# Proteins of the chylomicron fraction of postprandial mouse serum (rows 1–157 of 315)

Male C57BL/6 mice on a high-fat diet were fasted, re-fed the diet and given cream by gavage, and serum was taken an hour later so that blood would be rich in diet-derived lipoproteins. Lipoproteins were separated by sequential density ultracentrifugation, and the lightest, most buoyant particles were collected as chylomicrons. Chylomicrons are made by the intestine to carry dietary triacylglycerol. The study asked which serum carriers transport FAHFAs, bioactive lipids made of a fatty acid esterified to a hydroxy fatty acid.

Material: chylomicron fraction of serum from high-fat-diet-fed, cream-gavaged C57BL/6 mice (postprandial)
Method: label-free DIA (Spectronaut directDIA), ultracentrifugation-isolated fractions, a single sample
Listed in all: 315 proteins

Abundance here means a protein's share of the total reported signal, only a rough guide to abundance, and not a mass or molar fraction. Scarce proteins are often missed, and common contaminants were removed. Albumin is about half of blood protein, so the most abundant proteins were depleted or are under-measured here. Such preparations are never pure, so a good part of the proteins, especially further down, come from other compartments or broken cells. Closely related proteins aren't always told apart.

Apoc4 – Apolipoprotein C-IV  290000 ppm, known location: secreted
Apoe – Apolipoprotein E  280000 ppm, known location: secreted and extracellular space
Apoc1 – Apolipoprotein C-I  130000 ppm, known location: secreted
Apob – Apolipoprotein B-100  100000 ppm, known location: cytoplasm and secreted
Apoc2 – Apolipoprotein C-II  87000 ppm, known location: secreted
Apoc3 – Apolipoprotein C-III  34000 ppm, known location: secreted
C3 – Complement C3  12000 ppm, known location: secreted and cell surface
Apom – Apolipoprotein M  8500 ppm, known location: secreted
Ighm – Immunoglobulin heavy constant mu  7800 ppm, known location: secreted and cell membrane
Pltp – Phospholipid transfer protein  6200 ppm, known location: secreted and nucleus
Apoa2 – Apolipoprotein A-II  5200 ppm, known location: secreted
C4b – Complement C4-B  4100 ppm, known location: secreted and cell surface
Cfh – Complement factor H  2100 ppm, known location: secreted
Saa4 – Serum amyloid A-4 protein  1500 ppm, known location: secreted
Igkv4-58 – Immunoglobulin kappa variable 4-58  1300 ppm
Pcyox1 – Prenylcysteine oxidase 1  1100 ppm, known location: lysosome
H2-Q8 – H-2 class I histocompatibility antigen, Q8 alpha chain  830 ppm, known location: membrane
Cst6 – Cystatin E/M  790 ppm
Ppbp – Chemokine subfamily B Cys-X-Cys  770 ppm
Cfp – Properdin  590 ppm, known location: secreted
Pm20d1 – N-fatty-acyl-amino acid synthase/hydrolase PM20D1  570 ppm, known location: secreted
Cfhr2 – Complement factor H-related 2  570 ppm
Cd5l – CD5 antigen-like  520 ppm, known location: secreted and cytoplasm
Igkv5-48 – Immunoglobulin kappa variable 5-48  480 ppm
Igkv1-122 – Immunoglobulin kappa chain variable 1-122  470 ppm
Clu – Clusterin  470 ppm, known location: secreted and nucleus
Fga – Fibrinogen alpha chain  450 ppm, known location: secreted
Apoh – Beta-2-glycoprotein 1  420 ppm, known location: secreted
Ighg3 – Ig gamma-3 chain C region  410 ppm, known location: cell membrane and secreted
Saa1 – Serum amyloid A-1 protein  370 ppm, known location: secreted
Pf4 – Platelet factor 4  330 ppm, known location: secreted
Igkv6-23 – Immunoglobulin kappa variable 6-23  280 ppm
Igkv8-28 – Immunoglobulin kappa variable 8-28  280 ppm
Saa2 – Serum amyloid A-2 protein  270 ppm, known location: secreted
Mug1 – Murinoglobulin-1  250 ppm, known location: secreted
Ighv13-2 – Immunoglobulin heavy variable 13-2  230 ppm
Cfhr4 – Complement factor H-related 4  210 ppm
Ighv1-82 – Immunoglobulin heavy variable 1-82  190 ppm
Jchain – Immunoglobulin J chain  190 ppm, known location: secreted
Tfpi – Tissue factor pathway inhibitor  180 ppm, known location: secreted
Igkv6-20 – Immunoglobulin kappa variable 6-20  180 ppm
Apoa4 – Apolipoprotein A-IV  170 ppm, known location: secreted
Wdr1 – WD repeat-containing protein 1  140 ppm, known location: cytoplasm and cytoskeleton
Napsa – Napsin-A  130 ppm, known location: secreted
Itih4 – Inter alpha-trypsin inhibitor, heavy chain 4  130 ppm, known location: secreted
C4bpa – C4b-binding protein  120 ppm, known location: secreted
C4a – Complement C4-A  110 ppm, known location: secreted and synapse
Cald1 – Caldesmon 1  110 ppm
Pon1 – Serum paraoxonase/arylesterase 1  110 ppm, known location: secreted and extracellular space
Ighv1-12 – Immunoglobulin heavy variable V1-12  100 ppm
Pzp – Pregnancy zone protein  100 ppm, known location: secreted
Apoa5 – Apolipoprotein A-V  99 ppm, known location: secreted and early endosome
Plin1 – Perilipin-1  97 ppm, known location: endoplasmic reticulum and lipid droplet
Tfrc – Transferrin receptor protein 1  97 ppm, known location: cell membrane and melanosome
B2m – Beta-2-microglobulin  95 ppm, known location: secreted
P01671 – Ig kappa chain V-III region PC 7175  91 ppm
Serpinc1 – Antithrombin-III  77 ppm, known location: secreted and extracellular space
Ubb/Ubc/Rps27a/… – Polyubiquitin-B  74 ppm, known location: cytoplasm and nucleus
Vnn1 – Pantetheinase  73 ppm, known location: cell membrane
Ighv4-1 – Immunoglobulin heavy variable 4-1  70 ppm
Apod – Apolipoprotein D  69 ppm, known location: secreted
Camp – Cathelicidin antimicrobial peptide  64 ppm, known location: secreted and vesicle
Ppic – Peptidyl-prolyl cis-trans isomerase C  63 ppm, known location: cytoplasm
Rap1b – Ras-related protein Rap-1b  61 ppm, known location: cell membrane and cytoplasm
P03977 – Ig kappa chain V-III region 50S10.1  61 ppm
F5 – Coagulation factor V  57 ppm, known location: secreted
Slpi – Antileukoproteinase  57 ppm, known location: secreted
Bpifa2 – BPI fold-containing family A member 2  55 ppm, known location: secreted
Rab1b – Ras-related protein Rab-1B  54 ppm, known location: cytoplasm and membrane
Fabp5 – Fatty acid-binding protein 5  52 ppm, known location: cytoplasm and nucleus
Dsp – Desmoplakin  51 ppm, known location: cell junction and desmosome
Rab11b – Ras-related protein Rab-11B  50 ppm, known location: recycling endosome membrane and cytoplasmic vesicle
Apon – Apolipoprotein N  47 ppm
Acta1 – Actin, alpha skeletal muscle  47 ppm, known location: cytoplasm and cytoskeleton
Igkv5-39 – Immunoglobulin kappa variable 5-39  46 ppm
Ldlr – Low-density lipoprotein receptor  46 ppm, known location: cell membrane and membrane
H2-L – H-2 class I histocompatibility antigen, L-D alpha chain  40 ppm, known location: membrane
Ighv14-2 – Immunoglobulin heavy variable 14-2  40 ppm
Jup – Junction plakoglobin  37 ppm, known location: cell junction and adherens junction
Mug2 – Murinoglobulin-2  36 ppm, known location: secreted
P10404 – MLV-related proviral Env polyprotein  34 ppm, known location: virion membrane and cell membrane
Sar1b – Small COPII coat GTPase SAR1B  34 ppm, known location: endoplasmic reticulum and Golgi
C1qc – Complement C1q subcomponent subunit C  33 ppm, known location: secreted and cell surface
Rac3/Rac1/Rac2 – Ras-related C3 botulinum toxin substrate 3  32 ppm, known location: cytoplasm and endomembrane system
Antxr1 – Anthrax toxin receptor 1  32 ppm, known location: cell membrane and cell projection
P18528 – Ig heavy chain V region 6.96  31 ppm
Plin4 – Perilipin-4  30 ppm, known location: cell membrane and cytoplasm
Rab5a – Ras-related protein Rab-5A  30 ppm, known location: cell membrane and early endosome membrane
Marcks – Myristoylated alanine-rich C-kinase substrate  29 ppm, known location: cell membrane and cytoplasm
C1qb – Complement C1q subcomponent subunit B  28 ppm, known location: secreted and cell surface
Iglc1 – Ig lambda-1 chain C region  28 ppm
Mbl2 – Mannose-binding protein C  28 ppm, known location: secreted
Rab6a – Ras-related protein Rab-6A  28 ppm, known location: Golgi and cytoplasmic vesicle
Ighv1-62-2 – Immunoglobulin heavy variable 1-62-2  27 ppm
C1s1 – Complement C1s-1 subcomponent  27 ppm, known location: secreted and cell surface
Nucb1 – Nucleobindin-1  27 ppm, known location: Golgi and cytoplasm
Dmkn – Dermokine  27 ppm, known location: secreted
Ces3a – Carboxylesterase 3A  27 ppm, known location: endoplasmic reticulum
Igkc – Immunoglobulin kappa constant  25 ppm
Lcat – Phosphatidylcholine-sterol acyltransferase  25 ppm, known location: secreted
Plin2 – Perilipin-2  24 ppm, known location: membrane and lipid droplet
Anxa2 – Annexin A2  24 ppm, known location: secreted and extracellular space
Igkv12-44 – Immunoglobulin kappa variable 12-44  24 ppm
P06330 – Ig heavy chain V region AC38 205.12  23 ppm
Ighv1-75 – Immunoglobulin heavy variable 1-75  23 ppm
Plec – Plectin  21 ppm, known location: cytoplasm and cytoskeleton
Ighv1-62-1 – Immunoglobulin heavy variable 1-62-1  21 ppm
Arg1 – Arginase-1  20 ppm, known location: cytoplasm and cytoplasmic granule
Vtn – Vitronectin  20 ppm, known location: secreted and extracellular space
Hspa8 – Heat shock cognate 71 kDa protein  20 ppm, known location: cytoplasm and melanosome
Ighv6-6 – Immunoglobulin heavy variable 6-6  20 ppm
Selenop – Selenoprotein P  19 ppm, known location: secreted
Snca – Alpha-synuclein  18 ppm, known location: cytoplasm and membrane
Igkv8-27 – Immunoglobulin kappa chain variable 8-27  18 ppm
Ighv14-4 – Immunoglobulin heavy variable 14-4  18 ppm
Cideb – Lipid transferase CIDEB  17 ppm, known location: lipid droplet and endoplasmic reticulum
Ighv1-69 – Immunoglobulin heavy variable 1-69  17 ppm
Rab8b – Ras-related protein Rab-8B  17 ppm, known location: cell membrane and cytoplasmic vesicle
Ighv1-34 – Immunoglobulin heavy variable 1-34  17 ppm
H2bc7/H2bc14/H2bc3/… – Histone H2B type 1-F/J/L  17 ppm, known location: nucleus and chromosome
Q99KU6 – Bombesin receptor-activated protein C6orf89 homolog  16 ppm, known location: Golgi and cytoplasm
Apof – Apolipoprotein F  16 ppm, known location: secreted
P18526 – Ig heavy chain V region 345  16 ppm
H4c1 – Histone H4  16 ppm, known location: nucleus and chromosome
Prdx1 – Peroxiredoxin-1  16 ppm, known location: cytoplasm
C1ra – Complement C1r-A subcomponent  16 ppm, known location: secreted and cell surface
Actb/Actg1 – Actin, cytoplasmic 1  16 ppm, known location: cytoplasm and cytoskeleton
Rab7a – Ras-related protein Rab-7a  16 ppm, known location: cytoplasmic vesicle and phagosome membrane
Tor3a – Torsin-3A  16 ppm, known location: cytoplasm and endoplasmic reticulum
C5 – Complement C5  15 ppm, known location: secreted and target cell membrane
Ighv1-76 – Immunoglobulin heavy variable 1-76  15 ppm
Txn – Thioredoxin  15 ppm, known location: nucleus and cytoplasm
Dhrs1 – Dehydrogenase/reductase SDR family member 1  15 ppm, known location: endoplasmic reticulum
Ighv1-81 – Immunoglobulin heavy variable 1-81  15 ppm
Cd300lg – CMRF35-like molecule 9  14 ppm, known location: apical cell membrane and basolateral cell membrane
Ganab – Neutral alpha-glucosidase AB  14 ppm, known location: endoplasmic reticulum and Golgi
Pcyox1l – Prenylcysteine oxidase 1-like  14 ppm, known location: secreted
Arf3/Arf1/Arf2 – ADP-ribosylation factor 3  14 ppm, known location: Golgi and cytoplasm
Hspa5 – Endoplasmic reticulum chaperone BiP  14 ppm, known location: endoplasmic reticulum and melanosome
Rab10 – Ras-related protein Rab-10  13 ppm, known location: cytoplasmic vesicle membrane and Golgi
Angptl3 – Angiopoietin-related protein 3  13 ppm, known location: secreted and cell projection
Pla2g7 – Platelet-activating factor acetylhydrolase  13 ppm, known location: secreted and extracellular space
Ighv5-17 – Immunoglobulin heavy variable 5-17  12 ppm
Rab5c – Ras-related protein Rab-5C  12 ppm, known location: cell membrane and early endosome membrane
Igkv4-57 – Immunoglobulin kappa variable 4-57  12 ppm
Plin3 – Perilipin-3  12 ppm, known location: lipid droplet and endosome membrane
F10 – Coagulation factor X  12 ppm, known location: secreted
Lbp – Lipopolysaccharide-binding protein  12 ppm, known location: secreted and cytoplasmic granule membrane
Pla2g4a – Cytosolic phospholipase A2  12 ppm, known location: cytoplasm and Golgi
Pla2g12b – Group XIIB secretory phospholipase A2-like protein  12 ppm, known location: secreted
Nccrp1 – F-box only protein 50  12 ppm, known location: cytoplasm
Rab18 – Ras-related protein Rab-18  12 ppm, known location: endoplasmic reticulum and Golgi
Cdc42 – Cell division control protein 42 homolog  11 ppm, known location: cell membrane and midbody
Timp3 – Metalloproteinase inhibitor 3  11 ppm, known location: secreted and extracellular space
Rab2a – Ras-related protein Rab-2A  11 ppm, known location: endoplasmic reticulum and melanosome
Aldoa – Fructose-bisphosphate aldolase A  11 ppm, known location: cytoplasm and myofibril
Rab14 – Ras-related protein Rab-14  11 ppm, known location: recycling endosome and early endosome membrane

The exchangeable apolipoproteins C-IV, E, C-I, C-II and C-III lead the list together with apoB, the typical coat of triglyceride-rich particles. The apoB signal cannot be split between intestinal apoB-48 and liver apoB-100, because the shorter form shares its sequence with the longer one.